== Danio rerio 2-aminomuconic semialdehyde dehydrogenase (aldh8a1) [Q66I21] ==

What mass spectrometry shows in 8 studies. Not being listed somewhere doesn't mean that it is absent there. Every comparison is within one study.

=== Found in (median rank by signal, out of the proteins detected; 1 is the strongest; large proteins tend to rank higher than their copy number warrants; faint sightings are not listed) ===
* liver	no. 360 of 3000 (2 studies, 270 to 440)
* brain	no. 480 of 800 (1 study)
* larva	no. 1300 of 3500 (2 studies, 420 to 2100)
* embryo	no. 2400 of 7700 (1 study)
* gastrointestinal tract	no. 1200 of 1700 (1 study)
* larval trunk	no. 2700 of 5700 (1 study)